Title: AP-1 complex subunit beta, putative (PBANKA_1242700), Plasmodium berghei

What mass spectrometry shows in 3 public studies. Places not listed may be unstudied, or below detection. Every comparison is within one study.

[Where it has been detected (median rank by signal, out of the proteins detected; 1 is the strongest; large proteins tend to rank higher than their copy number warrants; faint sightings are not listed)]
- schizonts; rank 360 of 1800 (1 study)
- zygotes; rank 560 of 1200 (1 study)

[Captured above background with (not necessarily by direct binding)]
- anti-RFP pull-downs from Plasmodium berghei ANKA gametocytes | mCherry-PP1c pull-down vs wild-type control pull-down | 2.4× (n=5)
- anti-RFP pull-downs from Plasmodium berghei ANKA schizonts | mCherry-PP1c pull-down vs wild-type control pull-down | 2.4× (n=5)